Meglutol

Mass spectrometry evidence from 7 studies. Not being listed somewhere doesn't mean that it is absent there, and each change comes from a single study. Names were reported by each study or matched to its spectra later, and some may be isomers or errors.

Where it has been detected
- whole plant (Arabidopsis thaliana) — 1 study
- plant tissue (Hypericum longistylum) — 1 study
- cultured cells (Lacticaseibacillus casei) — 1 study
- silage (Medicago sativa) — 1 study
- brown adipocytes (Mus musculus) — 1 study
- liver (Mus musculus) — 1 study
- retina (Mus musculus) — 1 study
- retinal pigment epithelium (Mus musculus) — 1 study
- plant tissue (Nerium oleander) — 1 study
- plant tissue (Perilla frutescens) — 1 study
- several tissues (Punica granatum) — 1 study
- mixed tissues (Taxus wallichiana) — 1 study